TAF5 – Transcription initiation factor TFIID subunit 5 in Homo sapiens

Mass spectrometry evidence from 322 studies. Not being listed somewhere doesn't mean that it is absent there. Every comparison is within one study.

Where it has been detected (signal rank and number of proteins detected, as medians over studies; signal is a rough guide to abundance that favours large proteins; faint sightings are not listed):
  NT2-D1 cells — rank 360 of 5000 (1 study)
  soleus muscle — rank 760 of 5800 (1 study)
  blastocyst — rank 1500 of 5800 (1 study)
  T-ALL cells — rank 2100 of 7500 (1 study)
  testis — rank 1900 of 5700 (1 study)
  T cells — rank 2000 of 5400 (1 study)
  2-cell embryo — rank 2100 of 6100 (1 study)
  OCI-Ly1 cells — rank 2500 of 7900 (1 study)
  glioblastoma cells — rank 2600 of 8700 (2 studies, 900 to 4300)
  CD4+ T cells — rank 2500 of 7700 (1 study)
  KYSE-270 cells — rank 2800 of 8300 (1 study)
  germinal vesicle oocytes — rank 2400 of 6000 (1 study)
  D283 Med cells — rank 3100 of 9600 (1 study)
  EBC-1 cells — rank 2800 of 7100 (1 study)
  iPSC-derived neural cells — rank 3100 of 8300 (1 study)
  HL-60 cells — rank 2500 of 5400 (3 studies, 2200 to 2900)
  Flp-In T-REx 293 cells — rank 3200 of 8300 (1 study)
  HT-29 cells — rank 3100 of 7500 (5 studies, 2000 to 5000)
  Huh7 cells (Homo sapiens with MERS coronavirus) — rank 2900 of 6900 (1 study)
  JJN-3 cells — rank 3300 of 8400 (1 study)
  SaOS-2 cells — rank 2700 of 5400 (2 studies, 2200 to 3100)
  RC-K8 cells — rank 3200 of 7800 (1 study)
  A549 cells (Homo sapiens with Influenza A virus) — rank 3400 of 8800 (2 studies, 3200 to 3700)
  embryoid bodies — rank 3600 of 9500 (1 study)
  lung tumor — rank 3000 of 6800 (2 studies, 1800 to 4200)
  NCI-H660 cells — rank 3600 of 9500 (1 study)
  CD8+ CAR-T cells — rank 3000 of 6400 (1 study)
  VCaP cells — rank 3200 of 7100 (1 study)
  NALM-6 cells — rank 3400 of 8100 (1 study)
  COR-L24 cells — rank 3500 of 8500 (1 study)
  JeKo-1 cells — rank 2800 of 5500 (1 study)
  TEX cells — rank 3100 of 6800 (1 study)
  skull — rank 2200 of 3300 (1 study)
  NCI-H929 cells — rank 3600 of 8500 (1 study)
  naive pluripotent stem cells — rank 2500 of 4300 (1 study)
  RKO cells — rank 3300 of 7100 (4 studies, 2900 to 4600)
  RH36 cells — rank 2600 of 4300 (1 study)
  memory T cells — rank 2900 of 5500 (1 study)
  SUM159PT cells — rank 3100 of 6000 (2 studies, 2300 to 3900)
  MOLT-4 cells — rank 3000 of 5600 (2 studies)
  22Rv1 cells — rank 3400 of 7000 (2 studies, 2000 to 4700)
  iPSC-derived cardiomyocytes — rank 4200 of 11000 (1 study)
  KARPAS-45 cells — rank 2300 of 3400 (1 study)
  OVCAR-8 cells — rank 3200 of 6300 (2 studies, 2400 to 4100)
  HepG2 cells — rank 3700 of 8000 (10 studies, middle half 3400 to 4300)
  TT cells — rank 3700 of 8100 (1 study)
  KBM-7 cells — rank 3600 of 7500 (1 study)
  OE33 cells — rank 3100 of 5500 (1 study)
  SNU-423 cells — rank 3400 of 6600 (1 study)
  451Lu cells — rank 2600 of 4000 (1 study)
  Hep3B2.1-7 cells — rank 3400 of 6600 (1 study)
  naive T cells — rank 3100 of 5400 (1 study)
  SNU-C5 cells (Homo sapiens with Escherichia coli) — rank 4000 of 9100 (1 study)
  Huh7 cells (Homo sapiens with SARS coronavirus) — rank 3400 of 6500 (1 study)
  U-937 cells — rank 3400 of 6500 (2 studies, 2900 to 3900)
  telencephalic organoids — rank 3200 of 5900 (1 study)
  MelJuSo cells — rank 3500 of 6700 (1 study)
  NCI-H1568 cells — rank 3600 of 7200 (1 study)
  HCCLM3 cells — rank 3300 of 5800 (1 study)
  LS180 cells — rank 4500 of 11000 (1 study)
  N/TERT-1 keratinocytes — rank 3600 of 6900 (1 study)
  skin tumor — rank 3500 of 6500 (1 study)
  SNU-C5 cells — rank 3800 of 8000 (1 study)
  embryonic stem cells — rank 3700 of 7200 (5 studies, 3200 to 4100)
  U2OS cells — rank 3800 of 7600 (7 studies, 2400 to 6100)
  HEK293T cells — rank 3800 of 7500 (14 studies, middle half 3100 to 4500)
  SU.86.86 cells — rank 3900 of 7900 (1 study)
  peripheral blood AML blasts — rank 3300 of 5500 (1 study)
  THP-1 cells — rank 3500 of 6100 (8 studies, middle half 2400 to 3600)
  BT-549 cells — rank 3900 of 7500 (1 study)
  tumor pericytes — rank 3300 of 5600 (1 study)
  RD cells — rank 3900 of 7700 (2 studies, 3100 to 4800)
  induced hepatocytes — rank 3400 of 5900 (1 study)
  peripheral blood mononuclear cells — rank 3500 of 5900 (3 studies, 3400 to 3900)
  Kasumi-1 cells — rank 3200 of 5000 (2 studies, 2400 to 4000)
  HEK293 cells — rank 4000 of 7900 (16 studies, middle half 3600 to 4500)
  A549 cells (Homo sapiens with Human adenovirus C serotype 5) — rank 3400 of 5600 (1 study)
  A375 cells — rank 3900 of 7400 (6 studies, 3400 to 4800)
  HT-1080 cells — rank 4200 of 8500 (2 studies, 4100 to 4300)
  MAST109 cells — rank 4300 of 8700 (1 study)
  MDA-MB-231 cells — rank 4400 of 9300 (5 studies, 3100 to 5600)
  NCI-H2030 cells — rank 3600 of 6200 (1 study)
  Ramos cells — rank 3700 of 6600 (1 study)
  iPSC-derived cardioids — rank 3100 of 4600 (1 study)
  neural progenitor cells — rank 3500 of 5700 (1 study)
  GP2d cells — rank 3700 of 6200 (1 study)
  PL-21 cells — rank 3500 of 5700 (1 study)
  neural stem cells — rank 4300 of 8400 (2 studies, 4100 to 4500)
  induced pluripotent stem cells — rank 4100 of 7700 (10 studies, middle half 3200 to 4300)
  ME-1 cells — rank 3500 of 5800 (1 study)
  NCI-H1975 cells — rank 4200 of 7900 (1 study)
  MDA-MB-468 cells — rank 4900 of 11000 (1 study)
  Jurkat cells — rank 4000 of 7500 (9 studies, middle half 3300 to 4500)
  HCT116 cells — rank 4000 of 7200 (13 studies, middle half 3500 to 4900)
  T2 cells — rank 3200 of 4700 (1 study)
  Huh7 cells — rank 4200 of 7800 (6 studies, 1500 to 5100)
  CD4+ CAR-T cells — rank 3400 of 5100 (1 study)
  SK-MEL-147 cells — rank 4200 of 8000 (1 study)
  SK-N-BE(2) cells (Homo sapiens with Human alphaherpesvirus 3) — rank 3500 of 5600 (1 study)
  A-498 cells — rank 4100 of 7400 (1 study)
  bone marrow plasma cells — rank 3600 of 5900 (1 study)
  GAMG cells — rank 4100 of 7400 (1 study)
  K029A cells — rank 3800 of 6300 (1 study)
  SH-SY5Y cells — rank 4200 of 8000 (10 studies, middle half 4100 to 4500)
  foreskin fibroblasts — rank 4500 of 9000 (1 study)
  KCNR cells — rank 4500 of 8700 (1 study)
  KM12C cells — rank 3900 of 6800 (1 study)
  SKM-1 cells — rank 3700 of 6000 (1 study)
  QBI-293 cells — rank 4000 of 7000 (1 study)
  hESC-derived organoids — rank 4100 of 7200 (1 study)
  peripheral blood leukemia cells — rank 3600 of 5600 (3 studies, 3400 to 3800)
  THP-1 macrophages (Homo sapiens with Vaccinia virus) — rank 4100 of 7200 (1 study)
  trophectoderm-like cells — rank 4500 of 8600 (1 study)
  cultured cancer cells — rank 4400 of 8300 (1 study)
  1321N1 cells — rank 5000 of 11000 (1 study)
  SK-MEL-2 cells — rank 3900 of 6600 (1 study)
  AML cells — rank 3700 of 5800 (2 studies, 3600 to 3800)
  RS4;11 cells — rank 3700 of 5800 (1 study)
  HMy2.C1R cells — rank 4300 of 7700 (1 study)
  iPSC-derived neuronal cells — rank 4300 of 7600 (1 study)
  BLM cells — rank 4300 of 7700 (1 study)
  A431 cells — rank 4400 of 8000 (2 studies, 4100 to 4700)
  head and neck squamous cell carcinoma tumor — rank 4700 of 9200 (1 study)
  Mast97 cells — rank 4600 of 8700 (1 study)
  A549 cells — rank 4400 of 8100 (6 studies, 4100 to 5900)
  OCI-AML2 cells — rank 3600 of 5200 (2 studies, 2900 to 4200)
  medulloblastoma — rank 4300 of 7700 (2 studies, 4200 to 4500)
  LP-1 cells — rank 4500 of 8100 (1 study)
  leukemic stem/progenitor cells — rank 4400 of 7800 (1 study)
  NB4 cells — rank 3800 of 6000 (1 study)
  SW1463 cells — rank 4600 of 8600 (1 study)
  fibroblasts — rank 4300 of 7600 (1 study)
  HaCaT cells — rank 4600 of 8400 (3 studies, 4000 to 5900)
  medulloblastoma tumor — rank 4600 of 8300 (1 study)
  lung — rank 5000 of 9800 (2 studies, 4000 to 6000)
  pluripotent stem cells — rank 3800 of 5600 (1 study)
  KM12SM cells — rank 4100 of 6700 (1 study)
  HEK293T cells (Homo sapiens with Severe acute respiratory syndrome coronavirus 2) — rank 3600 of 5200 (1 study)
  ARPE-19 cells — rank 4600 of 8300 (1 study)
  HAP1 cells — rank 4400 of 7400 (6 studies, 3300 to 5200)
  H460 cells — rank 4100 of 6500 (1 study)
  MIA PaCa-2 cells — rank 4200 of 6800 (5 studies, 3300 to 4400)
  mobilized peripheral blood CD34+ cells — rank 4600 of 8300 (1 study)
  MCF-7 cells — rank 4500 of 7900 (8 studies, middle half 3900 to 4600)
  double-positive cells — rank 3900 of 5800 (1 study)
  MM6 cells — rank 3900 of 5900 (1 study)
  LPS141 cells — rank 4600 of 8200 (1 study)
  neurons — rank 3900 of 5800 (1 study)
  HCT-15 cells — rank 3800 of 5400 (1 study)
  PC-3 cells — rank 4600 of 8300 (2 studies, 4200 to 5100)
  mesenchymal stem cells — rank 4200 of 6800 (1 study)
  KG-1 cells — rank 4000 of 6000 (1 study)
  LNCaP AI cells — rank 4200 of 6700 (1 study)
  vertebra bone marrow — rank 3800 of 5400 (1 study)
  stem cell-derived cerebral organoids — rank 3800 of 5600 (1 study)
  HMC3 cells — rank 4600 of 8100 (2 studies, 4500 to 4800)
  SK-N-BE(2) cells — rank 4200 of 6600 (2 studies, 3400 to 5000)
  SK-BR-3 cells — rank 3900 of 5600 (1 study)
  HEK293 Flp-In cells — rank 4700 of 8400 (1 study)
  T47D cells — rank 3900 of 5600 (1 study)
  MM.1S cells — rank 4300 of 7000 (3 studies, 3300 to 4400)
  THP-1 macrophages — rank 3900 of 5500 (3 studies, 3400 to 4200)
  HFFF-TERT fibroblasts (Homo sapiens with Human betaherpesvirus 5) — rank 4100 of 6200 (1 study)
  SW620 cells — rank 4500 of 7300 (2 studies, 4100 to 4800)
  LS1034 cells — rank 4600 of 7900 (1 study)
  OVCAR-3 cells — rank 4900 of 8700 (2 studies, 4300 to 5400)
  DLD-1 cells — rank 4900 of 8900 (3 studies, 1800 to 6100)
  MV4-11 cells — rank 4300 of 6700 (3 studies, 4100 to 5100)
  K562 cells — rank 4400 of 7100 (13 studies, middle half 3900 to 4600)
  Mono-Mac-6 cells — rank 4100 of 6000 (1 study)
  TIG-3 cells — rank 4300 of 6700 (1 study)
  KG-1a cells — rank 4100 of 6000 (1 study)
  HEL92.1.7 cells — rank 4000 of 5800 (1 study)
  patient-derived tumoroids — rank 4300 of 6600 (1 study)
  SK-MEL-28 cells — rank 5500 of 11000 (1 study)
  jejunal enteroids — rank 4300 of 6700 (1 study)
  LNCaP cells — rank 4700 of 7800 (2 studies, 4400 to 4900)
  SW480 cells — rank 4700 of 7900 (5 studies, 3100 to 5200)
  BT-474 cells — rank 4700 of 7700 (2 studies, 3700 to 5600)
  PSN1 cells — rank 5000 of 8900 (1 study)
  PANC-1 cells — rank 4800 of 8200 (2 studies, 4500 to 5200)
  lentoid bodies — rank 5000 of 8700 (1 study)
  SEM cells — rank 4800 of 8100 (1 study)
  OPM-2 cells — rank 4800 of 8100 (1 study)
  DAOY cells — rank 4500 of 7000 (1 study)
  prostate cancer organoids — rank 4500 of 7100 (1 study)
  Flp-In 293 cells — rank 4700 of 7700 (1 study)
  cerebral organoids — rank 4700 of 7700 (2 studies, 4300 to 5200)
  MCF10A cells — rank 4500 of 6800 (4 studies, 3800 to 6400)
  U-87 MG cells — rank 4800 of 7900 (2 studies, 4200 to 5400)
  HFFF2 cells (Homo sapiens with Human betaherpesvirus 5) — rank 4500 of 6800 (1 study)
  Ewing sarcoma cells — rank 4700 of 7300 (1 study)
  BE(2)-C cells — rank 4700 of 7400 (1 study)
  cervical squamous cell carcinoma cells — rank 4300 of 6300 (1 study)
  Merkel cell carcinoma xenograft tumor (Homo sapiens with Mus musculus) — rank 5700 of 11000 (1 study)
  cancer cell lines — rank 4600 of 6900 (2 studies, 4400 to 4800)
  iPSC-derived cardiac cells — rank 4600 of 6800 (1 study)
  LM2 cells — rank 4800 of 7400 (1 study)
  lymphoma cell lines — rank 5400 of 9100 (1 study)
  OV231 cells — rank 4800 of 7200 (1 study)
  IMR-90 cells — rank 5200 of 8500 (1 study)
  H441 cells — rank 5000 of 7700 (2 studies, 4800 to 5200)
  GSC456 glioblastoma stem cells — rank 4800 of 7000 (1 study)
  T-REx-293 cells — rank 5500 of 8900 (1 study)
  induced neurons — rank 5200 of 7800 (2 studies, 4100 to 6300)
  colon organoids — rank 5100 of 7500 (1 study)
  iPSC-derived neurons — rank 5100 of 7500 (2 studies, 4500 to 5600)
  gastric cancer cell lines — rank 5100 of 7500 (1 study)
  colorectal tumor — rank 5900 of 10000 (1 study)
  brain endothelial cells — rank 5500 of 8500 (1 study)
  iPSC-derived dopaminergic neurons — rank 5500 of 8800 (1 study)
  prostate cancer cells — rank 5900 of 9600 (1 study)
  iPSC-derived macrophages — rank 5800 of 9100 (1 study)
  HUVEC — rank 5700 of 8900 (2 studies, 5400 to 6000)
  aortic endothelial cells — rank 5700 of 8600 (1 study)
  lung endothelial cells — rank 5700 of 8500 (1 study)
  kidney endothelial cells — rank 5800 of 8500 (1 study)
  liver endothelial cells — rank 5900 of 8400 (1 study)

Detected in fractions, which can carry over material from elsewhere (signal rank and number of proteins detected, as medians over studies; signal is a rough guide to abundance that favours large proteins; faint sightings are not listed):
  Huh7 cells, nucleus — rank 850 of 4200 (1 study)
  foreskin fibroblasts, nucleus — rank 910 of 4500 (1 study)
  HEK293 cells, chromatin — rank 1100 of 4500 (1 study)

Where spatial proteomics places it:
  nucleus — NCI-H1975 cells, NCI-H2009 cells, NCI-H727 cells, U2OS cells, HEK293 cells, iNeurons
  nucleosol — HCC827 cells, MCF7 cells

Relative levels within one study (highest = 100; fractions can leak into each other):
  KYSE-270 cells 100, COR-L24 cells 67, TT cells 56, SU.86.86 cells 47
  fractions of neural stem cells: nucleus 100, whole 42, cytosol 31

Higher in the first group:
  human A673 Ewing sarcoma cells with doxycycline-inducible EWSR1-FLI1 shRNA; doxycycline-induced EWSR1-FLI1 knockdown vs untreated: 2.1x (n=3)
  crude chromatin fraction of human HEK293 cells; heat shock vs control: 2.1x (n=3)
  crude chromatin fraction of human HEK293 cells; heat shock followed by recovery vs control: 1.7x (n=3)
  human induced pluripotent stem cells 201B7 vs human dermal fibroblasts HDF1388 in culture; iPSC 201B7 vs parental dermal fibroblasts: 6x (n=3)
  human K562 cells; 10-fold excess cysteine vs complete medium (24 h): 2x (n=4)
  human MHH-ES-1 Ewing sarcoma cells with doxycycline-inducible EWSR1-FLI1 shRNA; doxycycline-induced EWSR1-FLI1 knockdown vs untreated: 1.6x (n=3)
  human RD-ES Ewing sarcoma cells with doxycycline-inducible EWSR1-FLI1 shRNA; doxycycline-induced EWSR1-FLI1 knockdown vs untreated: 1.8x (n=3)
  human SW620 colorectal cancer cells; oxaliplatin vs untreated, both with OGT knockdown: 3.4x (n=3)

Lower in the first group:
  BRAF-inhibitor-resistant human A375R melanoma cells selected with PLX4032 vs human A375 melanoma cells; BRAF-inhibitor-resistant A375R vs parental A375, both DMSO-treated: 1.8x (n=4)
  primary B cells isolated from human peripheral blood and cultured; EBV infection (4 days) vs uninfected: 1.7x (n=3)
  primary B cells isolated from human peripheral blood and cultured; EBV infection (7 days) vs uninfected: 1.7x (n=3)
  primary B cells isolated from human peripheral blood and cultured; EBV infection (14 days) vs uninfected: 2x (n=3)
  primary B cells isolated from human peripheral blood and cultured; EBV infection (28 days) vs uninfected: 1.7x (n=3)
  10-week cortical organoids differentiated from human induced pluripotent stem cells vs human induced pluripotent stem cells (UCLiOO017-A-1 line); cortical organoids (IDMA medium) vs undifferentiated iPSCs: 2.3x (n=3)
  human Daoy medulloblastoma cells; LIN28B siRNA vs non-targeting control siRNA: 1.6x (n=3)
  human fibroblast cells; Sendai virus (6 h) vs uninfected: 1.3x (n=2)
  proliferative early-passage human IMR90 lung fibroblasts; Inflachromene (5 days) vs untreated: 1.9x (n=3)
  human hiPSC-derived Ngn2-induced neurons vs human hiPSCs; Ngn2-induced neurons (18 days) vs hiPSCs: 2.6x (n=2)
  H9 human embryonic stem cells differentiating into induced neurons by NGN2 induction; day 1 vs day 0 of neuronal differentiation: 1.4x (n=2)
  H9 human embryonic stem cells differentiating into induced neurons by NGN2 induction; day 2 vs day 0 of neuronal differentiation: 1.6x (n=2)
  H9 human embryonic stem cells differentiating into induced neurons by NGN2 induction; day 4 vs day 0 of neuronal differentiation: 1.8x (n=2)
  H9 human embryonic stem cells differentiating into induced neurons by NGN2 induction; day 6 vs day 0 of neuronal differentiation: 1.8x (n=2); this study has 3 more such comparisons
  human iPSC-derived cells carrying doxycycline-inducible NGN2, cultured feeder-free; day 7 of neuronal induction vs undifferentiated iPSCs: 2.5x (n=3)
  human iPSC-derived cells carrying doxycycline-inducible NGN2, cultured feeder-free; day 14 of neuronal induction vs undifferentiated iPSCs: 2.2x (n=3)
  human iPSC-derived endothelial cells vs human induced pluripotent stem cells; iPSC-derived endothelial cells (day 21) vs undifferentiated iPSCs: 3.5x (n=3)
  human induced pluripotent stem cells differentiated into keratinocytes in culture; day 17 of differentiation vs day 0: 1.5x (n=5)
  human KOLF2.1J iPSCs differentiated into neurons in culture; day 14 of neuronal differentiation vs undifferentiated iPSCs: 1.5x (n=5)
  human KOLF2.1J iPSCs differentiated into neurons in culture; day 28 of neuronal differentiation vs undifferentiated iPSCs: 1.6x (n=5)
  human Ff-I01 iPSCs differentiated into hepatocyte-like cells in 2D culture; day 21 of differentiation vs day 0 iPSCs: 1.6x (n=3)
  human MCF10A cells; TGF-β1 (10 days) vs untreated: 1.4x (n=2)
  human MDA-MB-231 breast cancer cells; PLXNB2 siRNA knockdown vs control siRNA, both as clusters: 1.7x (n=3)
  human MDA-MB-231 breast cancer cells; palbociclib (7 days) vs DMSO, in serum-containing medium: 1.4x (n=2)
  human MDA-MB-231 breast cancer cells; palbociclib (7 days) vs DMSO, serum-free medium for the last 24 h: 1.5x (n=3)
  pancreatic cells differentiated in vitro from human embryonic stem cell line HUES8; day 59 duct-like organoids vs day 13 pancreatic progenitors: 1.3x (n=3)
  human PC3 prostate cancer cells vs human RWPE-1 benign prostate epithelial cells; PC3 prostate cancer cells vs benign RWPE-1 cells, both in MEM: 1.6x (n=3)
  human WI-38 fibroblast cells; aging vs control: 1.5x

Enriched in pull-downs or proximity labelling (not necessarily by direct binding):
  RNA pull-downs from nuclear extract of human cultured cells; modified AMANZI A RNA pull-down vs sense control RNA pull-down: 2.6x (n=3)
  RNA pull-downs from nuclear extract of human cultured cells; unmodified AMANZI A RNA pull-down vs sense control RNA pull-down: 2.6x (n=3)
  RNA pull-downs from nuclear extract of human cultured cells; AMANZI G RNA pull-down vs sense control RNA pull-down: 7.9x (n=3)
  anti-GFP pull-downs from chromatin extracts of human cultured cells; GFP-NLS-TAF2 pull-down vs control pull-down: quantified only in GFP-NLS-TAF2 (n=3)
  PPAT co-immunoprecipitations from human MTHFD1 K56R cells vs IgG co-immunoprecipitations from human MTHFD1 K56R cells; PPAT antibody vs IgG control: quantified only in PPAT IP, NUDT5 WT (n=3)
  streptavidin pull-downs of biotinylated proteins from fixed human cultured cells; XIST RNA FISH+ labeling vs control: 2x (n=3)
  streptavidin pull-downs from human HCT116 cells; base-edited endogenous p53-BirA* fusion vs uncut T2A-BirA* cells (no guide RNA): 3.5x (n=3)
  anti-IGF2BP3 or control IgG immunoprecipitates from human HCT116 cells; anti-IGF2BP3 pull-down vs control IgG, DMSO vehicle: quantified only in IGF2BP3 DMSO (n=3)
  anti-IGF2BP3 or control IgG immunoprecipitates from human HCT116 cells; anti-IGF2BP3 pull-down vs control IgG, tunicamycin: 47x (n=3)
  anti-IGF2BP3 or control IgG immunoprecipitates from human HCT116 cells; anti-IGF2BP3 pull-down with RNase wash vs control IgG, DMSO vehicle: quantified only in IGF2BP3 DMSO RNase (n=3)
  streptavidin pull-downs of biotinylated proteins from human HEK293 Flp-In T-REx cells expressing FLAG-TurboID constructs; full-length RNPS1-TurboID vs NLS-TurboID control: quantified only in RNPS1 full-length (n=4)
  streptavidin pull-downs from human HEK293 cells; BirA*Flag-tLT330 pull-down vs BirA*Flag alone: 2.7x (n=3)
  streptavidin pull-downs from human HEK293T cells expressing miniTurbo; G4PID pull-down vs miniTurbo alone: quantified only in G4PID (n=3)
  anti-IgG, anti-CXXC1 and anti-SETD1 immunoprecipitations from human multiple myeloma cells; CXXC1 pull-down vs IgG control: 4.1x (n=4)
  immunoprecipitates from human TEX cells; anti-CDK8 pull-down vs control IgG: quantified only in CDK8 DMSO (n=3)
  BioID proximity-labelled proteins from human T-REx HEK293 cells; NS5 BioID vs negative control: 14x (n=4)
  immunoprecipitates from human U2OS cells; anti-SUMO2/3 IP vs control IgG IP, in wild-type cells: quantified only in WT SUMO2/3 IP (n=3)
  immunoprecipitates from human U2OS cells; anti-SUMO2/3 IP vs control IgG IP, in SENP3 knockout cells: quantified only in KO SUMO2/3 IP (n=3)

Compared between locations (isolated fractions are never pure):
  Homo sapiens CD4+ T cells; nucleus vs cytosol, resting cells: 7.9x higher (n=3)
  Homo sapiens; foreskin fibroblasts vs HS980 embryonic stem cells: 1.3x lower (n=3)
  Homo sapiens foreskin fibroblasts; nuclear vs cytoplasmic fraction, mock-infected: quantified only in Nucleus mock (n=3)
  Homo sapiens HEK293F cells; nuclear fraction vs cytoplasmic fraction: quantified only in nucleus input (n=4)
  human neural stem cells; nucleus vs whole cell input: 2.4x higher (n=4)
  human neural stem cells; nucleus vs cytosol: 3.2x higher (n=4)

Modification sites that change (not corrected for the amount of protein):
  S409 phosphorylation (Q15542): human PANC-1 pancreatic carcinoma cells; vvDD-IL2 vaccinia virus infection vs mock: 1.6x lower (n=4)